Title: A0A1X7YIM9 (Uncharacterized protein), Zea mays

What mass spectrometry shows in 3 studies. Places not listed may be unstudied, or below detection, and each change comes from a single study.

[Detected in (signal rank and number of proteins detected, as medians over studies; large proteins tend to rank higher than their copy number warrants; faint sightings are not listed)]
  leaf (Zea mays with Bipolaris maydis): #380 of 680 (1 study)
  embryo: #1000 of 1700 (1 study)

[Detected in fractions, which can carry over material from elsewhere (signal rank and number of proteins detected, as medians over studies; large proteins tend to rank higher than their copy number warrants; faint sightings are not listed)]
  leaf, depleted of abundant proteins: #37 of 2100 (1 study)

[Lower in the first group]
  drought (10 days) vs well-watered, in inbred B73 [RuBisCO-depleted leaf extracts of maize inbred B73]: 2.1-fold (n=3)